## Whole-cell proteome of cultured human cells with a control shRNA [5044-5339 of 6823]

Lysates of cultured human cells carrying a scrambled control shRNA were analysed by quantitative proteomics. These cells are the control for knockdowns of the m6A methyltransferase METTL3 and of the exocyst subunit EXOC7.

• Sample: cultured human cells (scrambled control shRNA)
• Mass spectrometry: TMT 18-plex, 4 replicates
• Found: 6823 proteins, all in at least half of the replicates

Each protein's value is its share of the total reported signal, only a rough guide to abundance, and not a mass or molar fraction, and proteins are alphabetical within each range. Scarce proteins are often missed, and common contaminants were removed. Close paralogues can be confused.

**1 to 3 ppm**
• ATP-binding cassette sub-family B member 6 (ABCB6) [Q9NP58]
• Mitochondrial potassium channel ATP-binding subunit (ABCB8) [Q9NUT2]
• BRISC complex subunit Abraxas 2 (ABRAXAS2) [Q15018]
• Ankyrin repeat and BTB/POZ domain-containing protein 2 (ABTB2) [Q8N961]
• Acyl-CoA dehydrogenase family member 11 (ACAD11) [Q709F0]
• Lysophosphatidic acid phosphatase type 6 (ACP6) [Q9NPH0]
• Acetyl-coenzyme A synthetase 2-like, mitochondrial (ACSS1) [Q9NUB1]
• Adenosine deaminase (ADA) [P00813]
• A disintegrin and metalloproteinase with thrombospondin motifs 15 (ADAMTS15) [Q8TE58]
• Aftiphilin (AFTPH) [Q6ULP2]
• Protein ELYS (AHCTF1) [Q8WYP5]
• Axin interactor, dorsalization-associated protein (AIDA) [Q96BJ3]
• A-kinase anchor protein 10, mitochondrial (AKAP10) [O43572]
• Aldehyde dehydrogenase family 3 member B1 (ALDH3B1) [P43353]
• Dolichyl pyrophosphate Man9GlcNAc2 alpha-1,3-glucosyltransferase (ALG6) [Q9Y672]
• Alpha-ketoglutarate-dependent dioxygenase alkB homolog 7, mitochondrial (ALKBH7) [Q9BT30]
• Alkaline phosphatase, placental type (ALPP) [P05187]
• Archaemetzincin-2 (AMZ2) [Q86W34]
• Ankyrin repeat domain-containing protein 26 (ANKRD26) [Q9UPS8]
• Protein APCDD1-like (APCDD1L) [Q8NCL9]
• Gamma-secretase subunit APH-1A (APH1A) [Q96BI3]
• Apolipoprotein E (APOE) [P02649]
• Apolipoprotein L3 (APOL3) [O95236]
• Arf-GAP with Rho-GAP domain, ANK repeat and PH domain-containing protein 3 (ARAP3) [Q8WWN8]
• Rho GTPase-activating protein 31 (ARHGAP31) [Q2M1Z3]
• Rho guanine nucleotide exchange factor 16 (ARHGEF16) [Q5VV41]
• AT-rich interactive domain-containing protein 4B (ARID4B) [Q4LE39]
• Armadillo repeat-containing protein 1 (ARMC1) [Q9NVT9]
• Armadillo repeat-containing protein 10 (ARMC10) [Q8N2F6]
• Activating signal cointegrator 1 complex subunit 2 (ASCC2) [Q9H1I8]
• Autophagy-related protein 13 (ATG13) [O75143]
• Beclin 1-associated autophagy-related key regulator (ATG14) [Q6ZNE5]
• ATP synthase peripheral stalk subunit F6, mitochondrial (ATP5PF) [P18859]
• BAG family molecular chaperone regulator 1 (BAG1) [Q99933]
• Bromodomain adjacent to zinc finger domain protein 1A (BAZ1A) [Q9NRL2]
• BCAS3 microtubule associated cell migration factor (BCAS3) [Q9H6U6]
• Bcl-2-like protein 13 (BCL2L13) [Q9BXK5]
• B-cell CLL/lymphoma 9-like protein (BCL9L) [Q86UU0]
• Biogenesis of lysosome-related organelles complex 1 subunit 2 (BLOC1S2) [Q6QNY1]
• Protein C10 (C12orf57) [Q99622]
• Cadherin-4 (CDH4) [P55283]
• Cyclin-dependent kinase inhibitor 1B (CDKN1B) [P46527]
• Chromodomain-helicase-DNA-binding protein 1 (CHD1) [O14646]
• Cytosolic iron-sulfur assembly component 3 (CIAO3) [Q9H6Q4]
• Metal transporter CNNM3 (CNNM3) [Q8NE01]
• CCR4-NOT transcription complex subunit 4 (CNOT4) [O95628]
• Cytochrome c oxidase assembly factor 1 homolog (COA1) [Q9GZY4]
• Collagen alpha-1(XII) chain (COL12A1) [Q99715]
• Collagen alpha-1(IV) chain (COL4A1) [P02462]
• Collagen alpha-2(IV) chain (COL4A2) [P08572]
• Collagen alpha-1(VII) chain (COL7A1) [Q02388]
• COMM domain-containing protein 3 (COMMD3) [Q9UBI1]
• Atypical kinase COQ8A, mitochondrial (COQ8A) [Q8NI60]
• Cytochrome c oxidase assembly protein COX14 (COX14) [Q96I36]
• Cysteine-rich protein 2 (CRIP2) [P52943]
• Cysteine and glycine-rich protein 2 (CSRP2) [Q16527]
• Di-N-acetylchitobiase (CTBS) [Q01459]
• CTD small phosphatase-like protein (CTDSPL) [O15194]
• Cytohesin-2 (CYTH2) [Q99418]
• D-2-hydroxyglutarate dehydrogenase, mitochondrial (D2HGDH) [Q8N465]
• Disabled homolog 2-interacting protein (DAB2IP) [Q5VWQ8]
• DNA damage-binding protein 2 (DDB2) [Q92466]
• Diacylglycerol kinase alpha (DGKA) [P23743]
• Dihydroorotate dehydrogenase (quinone), mitochondrial (DHODH) [Q02127]
• Dickkopf-related protein 1 (DKK1) [O94907]
• DnaJ homolog subfamily C member 16 (DNAJC16) [Q9Y2G8]
• DnaJ homolog subfamily C member 17 (DNAJC17) [Q9NVM6]
• Dipeptidyl peptidase 8 (DPP8) [Q6V1X1]
• Probable C-mannosyltransferase DPY19L4 (DPY19L4) [Q7Z388]
• Dual serine/threonine and tyrosine protein kinase (DSTYK) [Q6XUX3]
• EEF1A lysine methyltransferase 4 (EEF1AKMT4) [P0DPD7]
• Eukaryotic elongation factor 2 kinase (EEF2K) [O00418]
• Elongin-A (ELOA) [Q14241]
• Very long chain fatty acid elongase 5 (ELOVL5) [Q9NYP7]
• Mitochondrial enolase superfamily member 1 (ENOSF1) [Q7L5Y1]
• Epithelial cell adhesion molecule (EPCAM) [P16422]
• Receptor tyrosine-protein kinase erbB-2 (ERBB2) [P04626]
• ETS domain-containing transcription factor ERF (ERF) [P50548]
• 3'-5' exoribonuclease 1 (ERI1) [Q8IV48]
• Protein C-ets-1 (ETS1) [P14921]
• Exostosin-2 (EXT2) [Q93063]
• Proteinase-activated receptor 2 (F2RL1) [P55085]
• Protein FAM177A1 (FAM177A1) [Q8N128]
• Glycosaminoglycan xylosylkinase (FAM20B) [O75063]
• Protocadherin Fat 4 (FAT4) [Q6V0I7]
• F-box/LRR-repeat protein 12 (FBXL12) [Q9NXK8]
• IgG receptor FcRn large subunit p51 (FCGRT) [P55899]
• FHF complex subunit HOOK-interacting protein 1B (FHIP1B) [Q8N612]
• Filamin A-interacting protein 1-like (FILIP1L) [Q4L180]
• Cyclin-G-associated kinase (GAK) [O14976]
• N-acetylgalactosamine-6-sulfatase (GALNS) [P34059]
• Polypeptide N-acetylgalactosaminyltransferase 1 (GALNT1) [Q10472]
• Glutamyl-tRNA(Gln) amidotransferase subunit C, mitochondrial (GATC) [O43716]
• Growth/differentiation factor 15 (GDF15) [Q99988]
• Glycosylated lysosomal membrane protein (GLMP) [Q8WWB7]
• Cytokine-like nuclear factor N-PAC (GLYR1) [Q49A26]
• Glucocorticoid modulatory element-binding protein 1 (GMEB1) [Q9Y692]
• Nucleolar GTP-binding protein 2 (GNL2) [Q13823]
• G patch domain-containing protein 4 (GPATCH4) [Q5T3I0]
• Transcription initiation factor IIA subunit 1 (GTF2A1) [P52655]
• General transcription factor 3C polypeptide 1 (GTF3C1) [Q12789]
• Glycogen [starch] synthase, muscle (GYS1) [P13807]
• Intracellular hyaluronan-binding protein 4 (HABP4) [Q5JVS0]
• Probable E3 ubiquitin-protein ligase HERC1 (HERC1) [Q15751]
• HIRA-interacting protein 3 (HIRIP3) [Q9BW71]
• Hydroxymethylglutaryl-CoA synthase, cytoplasmic (HMGCS1) [Q01581]
• Heat shock factor-binding protein 1 (HSBP1) [O75506]
• Interferon-related developmental regulator 1 (IFRD1) [O00458]
• Inositol polyphosphate-4-phosphatase type I A (INPP4A) [Q96PE3]
• Integrator complex subunit 10 (INTS10) [Q9NVR2]
• Integrator complex subunit 2 (INTS2) [Q9H0H0]
• Iron-responsive element-binding protein 2 (IREB2) [P48200]
• Junction-mediating and -regulatory protein (JMY) [Q8N9B5]
• Katanin p60 ATPase-containing subunit A-like 1 (KATNAL1) [Q9BW62]
• BTB/POZ domain-containing protein KCTD3 (KCTD3) [Q9Y597]
• Dyslexia-associated protein KIAA0319-like protein (KIAA0319L) [Q8IZA0]
• Uncharacterized protein KIAA1143 (KIAA1143) [Q96AT1]
• Uncharacterized protein KIAA1671 (KIAA1671) [Q9BY89]
• Kinesin-like protein KIF7 (KIF7) [Q2M1P5]
• Kelch-like protein 11 (KLHL11) [Q9NVR0]
• Kelch-like protein 18 (KLHL18) [O94889]
• Ragulator complex protein LAMTOR2 (LAMTOR2) [Q9Y2Q5]
• Leukocyte receptor cluster member 1 (LENG1) [Q96BZ8]
• Leukocyte receptor cluster member 8 (LENG8) [Q96PV6]
• DNA ligase 3 (LIG3) [P49916]
• LLGL scribble cell polarity complex component 2 (LLGL2) [Q6P1M3]
• G-protein coupled receptor-associated protein LMBRD2 (LMBRD2) [Q68DH5]
• Acyl-CoA:lysophosphatidylglycerol acyltransferase 1 (LPGAT1) [Q92604]
• Leucine-rich repeat-containing protein 41 (LRRC41) [Q15345]
• Leucine-rich repeat-containing protein 42 (LRRC42) [Q9Y546]
• LYR motif-containing protein 2 (LYRM2) [Q9NU23]
• Mannosyl-oligosaccharide 1,2-alpha-mannosidase IB (MAN1A2) [O60476]
• Dual specificity mitogen-activated protein kinase kinase 4 (MAP2K4) [P45985]
• Mitogen-activated protein kinase kinase kinase 3 (MAP3K3) [Q99759]
• Serine/threonine-protein kinase greatwall (MASTL) [Q96GX5]
• Protein max (MAX) [P61244]
• Mediator of RNA polymerase II transcription subunit 22 (MED22) [Q15528]
• Myocyte-specific enhancer factor 2D (MEF2D) [Q14814]
• Maternal embryonic leucine zipper kinase (MELK) [Q14680]
• Hepatocyte growth factor receptor (MET) [P08581]
• Molybdate-anion transporter (MFSD5) [Q6N075]
• MICAL-like protein 2 (MICALL2) [Q8IY33]
• Calcium uptake protein 2, mitochondrial (MICU2) [Q8IYU8]
• Mesoderm induction early response protein 1 (MIER1) [Q8N108]
• Ubiquitin carboxyl-terminal hydrolase MINDY-3 (MINDY3) [Q9H8M7]
• Malonyl-CoA decarboxylase, mitochondrial (MLYCD) [O95822]
• Cyanocobalamin reductase / alkylcobalamin dealkylase (MMACHC) [Q9Y4U1]
• Adenylyltransferase and sulfurtransferase MOCS3 (MOCS3) [O95396]
• 55 kDa erythrocyte membrane protein (MPP1) [Q00013]
• MAGUK p55 subfamily member 2 (MPP2) [Q14168]
• MRG/MORF4L-binding protein (MRGBP) [Q9NV56]
• rRNA methyltransferase 1, mitochondrial (MRM1) [Q6IN84]
• Small ribosomal subunit protein mS33 (MRPS33) [Q9Y291]
• RNA-binding protein Musashi homolog 2 (MSI2) [Q96DH6]
• Macrophage-stimulating protein receptor (MST1R) [Q04912]
• Matrix remodeling-associated protein 8 (MXRA8) [Q9BRK3]
• Mitotic-spindle organizing protein 2B (MZT2B) [Q6NZ67]
• N-acylethanolamine-hydrolyzing acid amidase (NAAA) [Q02083]
• Neuron navigator 1 (NAV1) [Q8NEY1]
• ATP-dependent (S)-NAD(P)H-hydrate dehydratase (NAXD) [Q8IW45]
• Next to BRCA1 gene 1 protein (NBR1) [Q14596]
• NEDD4 family-interacting protein 1 (NDFIP1) [Q9BT67]
• NADH dehydrogenase [ubiquinone] 1 alpha subcomplex subunit 12 (NDUFA12) [Q9UI09]
• Neuralized-like protein 4 (NEURL4) [Q96JN8]
• NF-kappa-B inhibitor epsilon (NFKBIE) [O00221]
• H/ACA ribonucleoprotein complex subunit 2 (NHP2) [Q9NX24]
• NF-kappa-B inhibitor-interacting Ras-like protein 2 (NKIRAS2) [Q9NYR9]
• Nitric oxide-associated protein 1 (NOA1) [Q8NC60]
• Nucleolar complex protein 4 homolog (NOC4L) [Q9BVI4]
• Nucleolar protein 6 (NOL6) [Q9H6R4]
• Ribosome biogenesis protein NOP53 (NOP53) [Q9NZM5]
• Neurogenic locus notch homolog protein 1 (NOTCH1) [P46531]
• Kinetochore-associated protein NSL1 homolog (NSL1) [Q96IY1]
• Protein FAN (NSMAF) [Q92636]
• E3 SUMO-protein ligase NSE2 (NSMCE2) [Q96MF7]
• Iron-sulfur cluster transfer protein NUBPL (NUBPL) [Q8TB37]
• U8 snoRNA-decapping enzyme (NUDT16) [Q96DE0]
• 2-oxoglutarate and iron-dependent oxygenase domain-containing protein 2 (OGFOD2) [Q6N063]
• Opioid growth factor receptor-like protein 1 (OGFRL1) [Q5TC84]
• Origin recognition complex subunit 4 (ORC4) [O43929]
• Origin recognition complex subunit 5 (ORC5) [O43913]
• ORM1-like protein 2 (ORMDL2) [Q53FV1]
• ORM1-like protein 3 (ORMDL3) [Q8N138]
• Inactive ubiquitin thioesterase OTULINL (OTULINL) [Q9NUU6]
• Proton-activated chloride channel (PACC1) [Q9H813]
• Peptidyl-glycine alpha-amidating monooxygenase (PAM) [P19021]
• Protein mono-ADP-ribosyltransferase PARP14 (PARP14) [Q460N5]
• Phosphatidylcholine transfer protein (PCTP) [Q9UKL6]
• cGMP-dependent 3',5'-cyclic phosphodiesterase (PDE2A) [O00408]
• Polyhomeotic-like protein 2 (PHC2) [Q8IXK0]
• PHD finger protein 10 (PHF10) [Q8WUB8]
• Phosphatidylserine decarboxylase proenzyme, mitochondrial (PISD) [Q9UG56]
• PITH domain-containing protein 1 (PITHD1) [Q9GZP4]
• Membrane-associated tyrosine- and threonine-specific cdc2-inhibitory kinase (PKMYT1) [Q99640]
• 1-phosphatidylinositol 4,5-bisphosphate phosphodiesterase delta-3 (PLCD3) [Q8N3E9]
• PMS1 protein homolog 1 (PMS1) [P54277]
• Mismatch repair endonuclease PMS2 (PMS2) [P54278]
• DNA-directed RNA polymerase I subunit RPA43 (POLR1F) [Q3B726]
• Protein O-linked-mannose beta-1,2-N-acetylglucosaminyltransferase 1 (POMGNT1) [Q8WZA1]
• Peptidyl-prolyl cis-trans isomerase G (PPIG) [Q13427]
• Inactive tyrosine-protein kinase PRAG1 (PRAG1) [Q86YV5]
• Prostaglandin G/H synthase 2 (PTGS2) [P35354]
• Protein tyrosine phosphatase type IVA 1 (PTP4A1) [Q93096]
• Protein tyrosine phosphatase type IVA 2 (PTP4A2) [Q12974]
• Phosphatidylglycerophosphatase and protein-tyrosine phosphatase 1 (PTPMT1) [Q8WUK0]
• Receptor-type tyrosine-protein phosphatase S (PTPRS) [Q13332]
• tRNA pseudouridine(38/39) synthase (PUS3) [Q9BZE2]
• Peroxisomal membrane protein 2 (PXMP2) [Q9NR77]
• Ras-related protein Rab-7L1 (RAB29) [O14966]
• Rab9 effector protein with kelch motifs (RABEPK) [Q7Z6M1]
• RAS protein activator like-3 (RASAL3) [Q86YV0]
• RNA-binding protein 33 (RBM33) [Q96EV2]
• RCC1 domain-containing protein 1 (RCCD1) [A6NED2]
• RING finger and CHY zinc finger domain-containing protein 1 (RCHY1) [Q96PM5]
• RalBP1-associated Eps domain-containing protein 1 (REPS1) [Q96D71]
• Regulator of G-protein signaling 19 (RGS19) [P49795]
• Regulator of G-protein signaling 3 (RGS3) [P49796]
• Mitochondrial Rho GTPase 2 (RHOT2) [Q8IXI1]
• Regulator of MON1-CCZ1 complex (RMC1) [Q96DM3]
• Regulator of microtubule dynamics protein 3 (RMDN3) [Q96TC7]
• E3 ubiquitin-protein ligase RNF149 (RNF149) [Q8NC42]
• Ribonuclease P protein subunit p40 (RPP40) [O75818]
• Ribosomal RNA processing protein 1 homolog A (RRP1) [P56182]
• Ribosomal RNA processing protein 1 homolog B (RRP1B) [Q14684]
• RING finger and SPRY domain-containing protein 1 (RSPRY1) [Q96DX4]
• Retrotransposon Gag-like protein 8C (RTL8C) [A6ZKI3]
• SAM and SH3 domain-containing protein 1 (SASH1) [O94885]
• Splicing factor, arginine/serine-rich 19 (SCAF1) [Q9H7N4]
• SR-related and CTD-associated factor 4 (SCAF4) [O95104]
• Sec1 family domain-containing protein 2 (SCFD2) [Q8WU76]
• SH2 domain-containing adapter protein B (SHB) [Q15464]
• SHC SH2 domain-binding protein 1 (SHCBP1) [Q8NEM2]
• Serine/threonine-protein kinase SIK3 (SIK3) [Q9Y2K2]
• Apoptosis regulatory protein Siva (SIVA1) [O15304]
• Organic cation/carnitine transporter 2 (SLC22A5) [O76082]
• Mitochondrial ornithine transporter 1 (SLC25A15) [Q9Y619]
• CMP-sialic acid transporter (SLC35A1) [P78382]
• Solute carrier family 38 member 10 (SLC38A10) [Q9HBR0]
• Zinc transporter ZIP6 (SLC39A6) [Q13433]
• Sodium- and chloride-dependent taurine transporter (SLC6A6) [P31641]
• Sodium- and chloride-dependent glycine transporter 1 (SLC6A9) [P48067]
• Probable RNA polymerase II nuclear localization protein SLC7A6OS (SLC7A6OS) [Q96CW6]
• Schlafen family member 5 (SLFN5) [Q08AF3]
• SWI/SNF-related matrix-associated actin-dependent regulator of chromatin subfamily D member 2 (SMARCD2) [Q92925]
• Spermatogenesis-associated serine-rich protein 2 (SPATS2) [Q86XZ4]
• START domain-containing protein 10 (STARD10) [Q9Y365]
• StAR-related lipid transfer protein 13 (STARD13) [Q9Y3M8]
• StAR-related lipid transfer protein 7, mitochondrial (STARD7) [Q9NQZ5]
• Signal transducer and activator of transcription 6 (STAT6) [P42226]
• Double-stranded RNA-binding protein Staufen homolog 2 (STAU2) [Q9NUL3]
• Protein TANC1 (TANC1) [Q9C0D5]
• TATA box-binding protein-like 1 (TBPL1) [P62380]
• Tudor domain-containing protein 3 (TDRD3) [Q9H7E2]
• Tudor and KH domain-containing protein (TDRKH) [Q9Y2W6]
• Homeobox protein TGIF1 (TGIF1) [Q15583]
• tRNA (guanine(6)-N(2))-methyltransferase THUMP3 (THUMPD3) [Q9BV44]
• Transmembrane protein 181 (TMEM181) [Q9P2C4]
• Transmembrane protein 59 (TMEM59) [Q9BXS4]
• Tenascin (TNC) [P24821]
• BTB/POZ domain-containing adapter for CUL3-mediated RhoA degradation protein 2 (TNFAIP1) [Q13829]
• Tumor necrosis factor ligand superfamily member 15 (TNFSF15) [O95150]
• Non-receptor tyrosine-protein kinase TNK1 (TNK1) [Q13470]
• Thiamine pyrophosphokinase 1 (TPK1) [Q9H3S4]
• Trafficking protein particle complex subunit 5 (TRAPPC5) [Q8IUR0]
• E3 ubiquitin-protein ligase TRIM56 (TRIM56) [Q9BRZ2]
• tRNA:m(4)X modification enzyme TRM13 homolog (TRMT13) [Q9NUP7]
• Pre-rRNA-processing protein TSR2 homolog (TSR2) [Q969E8]
• Tetratricopeptide repeat protein 13 (TTC13) [Q8NBP0]
• Tetratricopeptide repeat protein 5 (TTC5) [Q8N0Z6]
• Dual specificity protein kinase TTK (TTK) [P33981]
• Alpha-tocopherol transfer protein-like (TTPAL) [Q9BTX7]
• Gamma-tubulin complex component 6 (TUBGCP6) [Q96RT7]
• tRNA wybutosine-synthesizing protein 3 homolog (TYW3) [Q6IPR3]
• E3 ubiquitin-protein ligase UBR3 (UBR3) [Q6ZT12]
• UBX domain-containing protein 6 (UBXN6) [Q9BZV1]
• E3 ubiquitin-protein ligase UHRF2 (UHRF2) [Q96PU4]
• Up-regulator of cell proliferation (URGCP) [Q8TCY9]
• Ubiquitin carboxyl-terminal hydrolase 16 (USP16) [Q9Y5T5]
• U3 small nucleolar RNA-associated protein 15 homolog (UTP15) [Q8TED0]
• UV radiation resistance-associated gene protein (UVRAG) [Q9P2Y5]
• Vesicle-associated membrane protein 4 (VAMP4) [O75379]
• Valine--tRNA ligase, mitochondrial (VARS2) [Q5ST30]
• Vascular endothelial zinc finger 1 (VEZF1) [Q14119]
• Very low-density lipoprotein receptor (VLDLR) [P98155]
• Intermembrane lipid transfer protein VPS13B (VPS13B) [Q7Z7G8]
• Vacuolar protein sorting-associated protein 26C (VPS26C) [O14972]
• WD repeat-containing protein 41 (WDR41) [Q9HAD4]
• Integrator complex assembly factor WDR73 (WDR73) [Q6P4I2]
• Protein WWC2 (WWC2) [Q6AWC2]
• AN1-type zinc finger protein 2B (ZFAND2B) [Q8WV99]
• Zinc finger C3H1 domain-containing protein (ZFC3H1) [O60293]
• Zinc finger FYVE domain-containing protein 26 (ZFYVE26) [Q68DK2]
• Zinc finger CCCH-type with G patch domain-containing protein (ZGPAT) [Q8N5A5]
• Zinc finger protein 512B (ZNF512B) [Q96KM6]
• Zinc finger protein 830 (ZNF830) [Q96NB3]
• Zinc finger SWIM domain-containing protein 8 (ZSWIM8) [A7E2V4]